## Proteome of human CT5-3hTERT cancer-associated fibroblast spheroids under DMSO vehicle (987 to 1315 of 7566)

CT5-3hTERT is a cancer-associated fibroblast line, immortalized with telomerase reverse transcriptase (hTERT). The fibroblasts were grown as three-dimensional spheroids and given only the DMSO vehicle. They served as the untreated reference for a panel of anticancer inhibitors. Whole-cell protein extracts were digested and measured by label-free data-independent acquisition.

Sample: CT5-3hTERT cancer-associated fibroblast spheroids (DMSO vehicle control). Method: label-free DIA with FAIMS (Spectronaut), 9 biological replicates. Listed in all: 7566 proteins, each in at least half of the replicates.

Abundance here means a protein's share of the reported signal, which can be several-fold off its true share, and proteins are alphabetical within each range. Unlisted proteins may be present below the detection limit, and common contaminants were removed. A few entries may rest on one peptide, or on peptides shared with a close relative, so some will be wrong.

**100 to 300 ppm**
Gene	Protein
ABCF1	ATP-binding cassette sub-family F member 1
ABI1	Abl interactor 1
ACADM	Medium-chain specific acyl-CoA dehydrogenase, mitochondrial
ACIN1	Apoptotic chromatin condensation inducer in the nucleus
ACOT13	Acyl-coenzyme A thioesterase 13
ACTR2	Actin-related protein 2
ADAR	Double-stranded RNA-specific adenosine deaminase
ADD1	Alpha-adducin
ADD3	Gamma-adducin
ADPGK	ADP-dependent glucokinase
ADSS2	Adenylosuccinate synthetase isozyme 2
AFG3L2	Mitochondrial inner membrane m-AAA protease component AFG3L2
AGK	Acylglycerol kinase, mitochondrial
AIMP2	Aminoacyl tRNA synthase complex-interacting multifunctional protein 2
AIP	AH receptor-interacting protein
ALYREF	THO complex subunit 4
ANTXR1	Anthrax toxin receptor 1
AP1B1	AP-1 complex subunit beta-1
AP1G1	AP-1 complex subunit gamma-1
APEH	Acylamino-acid-releasing enzyme
APRT	Adenine phosphoribosyltransferase
ARL1	ADP-ribosylation factor-like protein 1
ARL3	ADP-ribosylation factor-like protein 3
ARL6IP5	PRA1 family protein 3
ARL8B	ADP-ribosylation factor-like protein 8B
ARSB	Arylsulfatase B
ASS1	Argininosuccinate synthase
ATP2B4	Plasma membrane calcium-transporting ATPase 4
ATP5ME	ATP synthase F(0) complex subunit e, mitochondrial
ATP6V0A1	V-type proton ATPase 116 kDa subunit a 1
ATP6V1D	V-type proton ATPase subunit D
BBS2	BBSome complex member BBS2
BPNT1	3'(2'),5'-bisphosphate nucleotidase 1
BRIX1	Ribosome biogenesis protein BRX1 homolog
CACYBP	Calcyclin-binding protein
CARHSP1	Calcium-regulated heat-stable protein 1
CARS1	Cysteine--tRNA ligase, cytoplasmic
CARS2	Probable cysteine--tRNA ligase, mitochondrial
CD47	Leukocyte surface antigen CD47
CDC5L	Cell division cycle 5-like protein
CERS2	Ceramide synthase 2
CFL2	Cofilin-2
CHD3	Chromodomain-helicase-DNA-binding protein 3
CLIP2	CAP-Gly domain-containing linker protein 2
CMAS	N-acylneuraminate cytidylyltransferase
CNN2	Calponin-2
CNTNAP1	Contactin-associated protein 1
COLGALT1	Procollagen galactosyltransferase 1
COPG2	Coatomer subunit gamma-2
COPS2	COP9 signalosome complex subunit 2
COPS5	COP9 signalosome complex subunit 5
COPS6	COP9 signalosome complex subunit 6
CPPED1	Serine/threonine-protein phosphatase CPPED1
CPQ	Carboxypeptidase Q
CRAT	Carnitine O-acetyltransferase
CRKL	Crk-like protein
CSTB	Cystatin-B
CTBP1	C-terminal-binding protein 1
CTNND1	Catenin delta-1
CTPS1	CTP synthase 1
CTSS	Cathepsin S
CYBRD1	Plasma membrane ascorbate-dependent reductase CYBRD1
DCN	Decorin
DCTN2	Dynactin subunit 2
DDAH1	N(G),N(G)-dimethylarginine dimethylaminohydrolase 1
DDT	D-dopachrome decarboxylase
DDX19A	ATP-dependent RNA helicase DDX19A
DDX39B	Spliceosome RNA helicase DDX39B
DDX3X	ATP-dependent RNA helicase DDX3X
DDX46	Probable ATP-dependent RNA helicase DDX46
DHX30	ATP-dependent RNA helicase DHX30
DNAJA2	DnaJ homolog subfamily A member 2
DNAJB11	DnaJ homolog subfamily B member 11
DRG1	Developmentally-regulated GTP-binding protein 1
DTYMK	Thymidylate kinase
DYNC1LI1	Cytoplasmic dynein 1 light intermediate chain 1
EFEMP2	EGF-containing fibulin-like extracellular matrix protein 2
EHD3	EH domain-containing protein 3
EIF2A	Eukaryotic translation initiation factor 2A
EIF2B4	Translation initiation factor eIF2B subunit delta
EIF3D	Eukaryotic translation initiation factor 3 subunit D
EIF3H	Eukaryotic translation initiation factor 3 subunit H
EIF4H	Eukaryotic translation initiation factor 4H
EIF5B	Eukaryotic translation initiation factor 5B
EIF6	Eukaryotic translation initiation factor 6
EML1	Echinoderm microtubule-associated protein-like 1
EPB41L2	Band 4.1-like protein 2
ERLIN2	Erlin-2
FABP3	Fatty acid-binding protein, heart
FAH	Fumarylacetoacetase
FARP1	FERM, ARHGEF and pleckstrin domain-containing protein 1
FHL1	Four and a half LIM domains protein 1
FKBP1A	Peptidyl-prolyl cis-trans isomerase FKBP1A
FKBP2	Peptidyl-prolyl cis-trans isomerase FKBP2
FKBP9	Peptidyl-prolyl cis-trans isomerase FKBP9
FLOT2	Flotillin-2
FYCO1	FYVE and coiled-coil domain-containing protein 1
G3BP2	Ras GTPase-activating protein-binding protein 2
GALNT2	Polypeptide N-acetylgalactosaminyltransferase 2
GAR1	H/ACA ribonucleoprotein complex subunit 1
GCLM	Glutamate--cysteine ligase regulatory subunit
GCN1	Stalled ribosome sensor GCN1
GFM1	Elongation factor G, mitochondrial
GFUS	GDP-L-fucose synthase
GLA	Alpha-galactosidase A
GLG1	Golgi apparatus protein 1
GMFB	Glia maturation factor beta
GNA11	Guanine nucleotide-binding protein subunit alpha-11
GNAI1	Guanine nucleotide-binding protein G(i) subunit alpha-1
GNAS	Guanine nucleotide-binding protein G(s) subunit alpha isoforms short
GNL1	Guanine nucleotide-binding protein-like 1
GNL3	Guanine nucleotide-binding protein-like 3
GPC4	Glypican-4
GPD1L	Glycerol-3-phosphate dehydrogenase 1-like protein
GPX8	Probable glutathione peroxidase 8
GRSF1	G-rich sequence factor 1
GSTM1	Glutathione S-transferase Mu 1
GTF2I	General transcription factor II-I
GUSB	Beta-glucuronidase
H2AC6	Histone H2A type 1-C
H6PD	GDH/6PGL endoplasmic bifunctional protein
HABP2	Factor VII-activating protease
HCFC1	Host cell factor 1
HEBP2	Heme-binding protein 2
HGS	Hepatocyte growth factor-regulated tyrosine kinase substrate
HK2	Hexokinase-2
HMGB2	High mobility group protein B2
HMGCL	Hydroxymethylglutaryl-CoA lyase, mitochondrial
HNRNPA0	Heterogeneous nuclear ribonucleoprotein A0
HSD17B11	Estradiol 17-beta-dehydrogenase 11
HSDL2	Hydroxysteroid dehydrogenase-like protein 2
HTRA1	Serine protease HTRA1
IDE	Insulin-degrading enzyme
IDUA	Alpha-L-iduronidase
IGF2R	Cation-independent mannose-6-phosphate receptor
IKBIP	Inhibitor of nuclear factor kappa-B kinase-interacting protein
INA	Alpha-internexin
IPO5	Importin-5
IRF2BPL	Probable E3 ubiquitin-protein ligase IRF2BPL
ISOC1	Isochorismatase domain-containing protein 1
ITGA3	Integrin alpha-3
ITGA5	Integrin alpha-5
LACTB	Serine beta-lactamase-like protein LACTB, mitochondrial
LAMA5	Laminin subunit alpha-5
LAMC1	Laminin subunit gamma-1
LAP3	Cytosol aminopeptidase
LEMD2	LEM domain-containing protein 2
LETM1	Mitochondrial proton/calcium exchanger protein
LIMA1	LIM domain and actin-binding protein 1
LONP1	Lon protease homolog, mitochondrial
LRPAP1	Alpha-2-macroglobulin receptor-associated protein
LXN	Latexin
LYPLA1	Acyl-protein thioesterase 1
MAGT1	Dolichyl-diphosphooligosaccharide--protein glycosyltransferase subunit MAGT1
MAN2B1	Lysosomal alpha-mannosidase
MAP1A	Microtubule-associated protein 1A
MAP1B	Microtubule-associated protein 1B
MARS1	Methionine--tRNA ligase, cytoplasmic
ME1	NADP-dependent malic enzyme
MGST3	Glutathione S-transferase 3, mitochondrial
MOV10	Helicase MOV-10
MPST	3-mercaptopyruvate sulfurtransferase
MRC2	C-type mannose receptor 2
MRPL38	Large ribosomal subunit protein mL38
MRPS34	Small ribosomal subunit protein mS34
MTA2	Metastasis-associated protein MTA2
MYBBP1A	Myb-binding protein 1A
MYG1	MYG1 exonuclease
MYH10	Myosin-10
MYL6	Myosin light polypeptide 6
NAGK	N-acetyl-D-glucosamine kinase
NAP1L1	Nucleosome assembly protein 1-like 1
NAP1L4	Nucleosome assembly protein 1-like 4
NASP	Nuclear autoantigenic sperm protein
NDUFA12	NADH dehydrogenase [ubiquinone] 1 alpha subcomplex subunit 12
NDUFA13	NADH dehydrogenase [ubiquinone] 1 alpha subcomplex subunit 13
NDUFA2	NADH dehydrogenase [ubiquinone] 1 alpha subcomplex subunit 2
NDUFB9	NADH dehydrogenase [ubiquinone] 1 beta subcomplex subunit 9
NDUFS5	NADH dehydrogenase [ubiquinone] iron-sulfur protein 5
NDUFS8	NADH dehydrogenase [ubiquinone] iron-sulfur protein 8, mitochondrial
NES	Nestin
NEXN	Nexilin
NFKB2	Nuclear factor NF-kappa-B p100 subunit
NIT2	Omega-amidase NIT2
NME1	Nucleoside diphosphate kinase A
NOP58	Nucleolar protein 58
NUDCD1	NudC domain-containing protein 1
NUP107	Nuclear pore complex protein Nup107
NUP133	Nuclear pore complex protein Nup133
NUP93	Nuclear pore complex protein Nup93
NUP98	Nuclear pore complex protein Nup98-Nup96
NUTF2	Nuclear transport factor 2
OCIAD1	OCIA domain-containing protein 1
OTUB1	Ubiquitin thioesterase OTUB1
P3H1	Prolyl 3-hydroxylase 1
P4HA1	Prolyl 4-hydroxylase subunit alpha-1
PAFAH1B1	Platelet-activating factor acetylhydrolase IB subunit beta
PAFAH1B3	Platelet-activating factor acetylhydrolase IB subunit alpha1
PALM2AKAP2	PALM2-AKAP2 fusion protein
PARP4	Protein mono-ADP-ribosyltransferase PARP4
PDAP1	28 kDa heat- and acid-stable phosphoprotein
PDCD10	Programmed cell death protein 10
PDIA5	Protein disulfide-isomerase A5
PDLIM4	PDZ and LIM domain protein 4
PDXK	Pyridoxal kinase
PFKL	ATP-dependent 6-phosphofructokinase, liver type
PGM2	Phosphopentomutase
PGRMC2	Membrane-associated progesterone receptor component 2
PI4K2A	Phosphatidylinositol 4-kinase type 2-alpha
PICALM	Phosphatidylinositol-binding clathrin assembly protein
PLOD1	Procollagen-lysine,2-oxoglutarate 5-dioxygenase 1
PLPBP	Pyridoxal phosphate homeostasis protein
PML	Protein PML
PMPCA	Mitochondrial-processing peptidase subunit alpha
PMPCB	Mitochondrial-processing peptidase subunit beta
PNN	Pinin
PNPT1	Polyribonucleotide nucleotidyltransferase 1, mitochondrial
PPM1F	Protein phosphatase 1F
PPP1CB	Serine/threonine-protein phosphatase PP1-beta catalytic subunit
PPP1R12A	Protein phosphatase 1 regulatory subunit 12A
PPP2CA	Serine/threonine-protein phosphatase 2A catalytic subunit alpha isoform
PRAF2	PRA1 family protein 2
PRMT5	Protein arginine N-methyltransferase 5
PRXL2A	Peroxiredoxin-like 2A
PSAP	Prosaposin
PSMB2	Proteasome subunit beta type-2
PSMD12	26S proteasome non-ATPase regulatory subunit 12
PSMD14	26S proteasome non-ATPase regulatory subunit 14
PSMD5	26S proteasome non-ATPase regulatory subunit 5
PSMD7	26S proteasome non-ATPase regulatory subunit 7
PSMD9	26S proteasome non-ATPase regulatory subunit 9
PSPC1	Paraspeckle component 1
PTGES2	Prostaglandin E synthase 2
PTGR1	Prostaglandin reductase 1
PTMS	Parathymosin
PTPN11	Tyrosine-protein phosphatase non-receptor type 11
RAB13	Ras-related protein Rab-13
RAB1B	Ras-related protein Rab-1B
RAB27A	Ras-related protein Rab-27A
RAB2A	Ras-related protein Rab-2A
RAB35	Ras-related protein Rab-35
RAB5C	Ras-related protein Rab-5C
RABGEF1	Rab5 GDP/GTP exchange factor
RANBP2	E3 SUMO-protein ligase RanBP2
RBM39	RNA-binding protein 39
RCC2	Protein RCC2
RHEB	GTP-binding protein Rheb
RMDN1	Regulator of microtubule dynamics protein 1
RPF2	Ribosome production factor 2 homolog
RPL37A	Large ribosomal subunit protein eL43
RPLP2	Large ribosomal subunit protein P2
RPS27	Small ribosomal subunit protein eS27
RRP12	RRP12-like protein
RRS1	Ribosome biogenesis regulatory protein homolog
S100A11	Protein S100-A11
SACM1L	Phosphatidylinositol-3-phosphatase SAC1
SART3	Spliceosome associated factor 3, U4/U6 recycling protein
SCCPDH	Saccharopine dehydrogenase-like oxidoreductase
SCO1	Protein SCO1 homolog, mitochondrial
SEC24A	Protein transport protein Sec24A
SELENBP1	Methanethiol oxidase
SEPTIN11	Septin-11
SERPINE2	Glia-derived nexin
SF3A1	Splicing factor 3A subunit 1
SF3A3	Splicing factor 3A subunit 3
SF3B2	Splicing factor 3B subunit 2
SF3B6	Splicing factor 3B subunit 6
SH3PXD2B	SH3 and PX domain-containing protein 2B
SLC16A3	Monocarboxylate transporter 4
SLC1A5	Neutral amino acid transporter B(0)
SLC25A13	Electrogenic aspartate/glutamate antiporter SLC25A13, mitochondrial
SLC25A22	Mitochondrial glutamate carrier 1
SLC30A7	Zinc transporter 7
SLC3A2	Amino acid transporter heavy chain SLC3A2
SMARCA1	SWI/SNF-related matrix-associated actin-dependent regulator of chromatin subfamily A member 1
SMC1A	Structural maintenance of chromosomes protein 1A
SNTB2	Beta-2-syntrophin
SNX1	Sorting nexin-1
SNX2	Sorting nexin-2
SPCS2	Signal peptidase complex subunit 2
SPCS3	Signal peptidase complex subunit 3
SRP54	Signal recognition particle subunit SRP54
SRP9	Signal recognition particle 9 kDa protein
SSRP1	FACT complex subunit SSRP1
STC1	Stanniocalcin-1
STXBP3	Syntaxin-binding protein 3
SUB1	Activated RNA polymerase II transcriptional coactivator p15
SUGT1	Protein SGT1 homolog
SUN2	SUN domain-containing protein 2
SUPT16H	FACT complex subunit SPT16
SYNM	Synemin
TAF4B	Transcription initiation factor TFIID subunit 4B
TBCA	Tubulin-specific chaperone A
TCERG1	Transcription elongation regulator 1
TCOF1	Treacle protein
THOP1	Thimet oligopeptidase
TIMM44	Mitochondrial import inner membrane translocase subunit TIM44
TLN2	Talin-2
TM9SF2	Transmembrane 9 superfamily member 2
TM9SF3	Transmembrane 9 superfamily member 3
TMED4	Transmembrane emp24 domain-containing protein 4
TMEM106B	Transmembrane protein 106B
TMEM205	Transmembrane protein 205
TMEM33	Transmembrane protein 33
TNKS1BP1	182 kDa tankyrase-1-binding protein
TNS1	Tensin-1
TOP2B	DNA topoisomerase 2-beta
TP53BP1	TP53-binding protein 1
TPD52L2	Tumor protein D54
TPM3	Tropomyosin alpha-3 chain
TPR	Nucleoprotein TPR
TRMT10C	tRNA methyltransferase 10 homolog C
TRPA1	Transient receptor potential cation channel subfamily A member 1
TSPAN3	Tetraspanin-3
TUBB	Tubulin beta chain
TUBB2B	Tubulin beta-2B chain
TUT7	Terminal uridylyltransferase 7
UBE2D3	Ubiquitin-conjugating enzyme E2 D3
UBE2L3	Ubiquitin-conjugating enzyme E2 L3
UFL1	E3 UFM1-protein ligase 1
UGGT2	UDP-glucose:glycoprotein glucosyltransferase 2
UQCRQ	Cytochrome b-c1 complex subunit 8
UROD	Uroporphyrinogen decarboxylase
VPS33A	Vacuolar protein sorting-associated protein 33A
WBP2	WW domain-binding protein 2
WDR82	WD repeat-containing protein 82
XPO1	Exportin-1
XRN2	5'-3' exoribonuclease 2
ZNF148	Zinc finger protein 148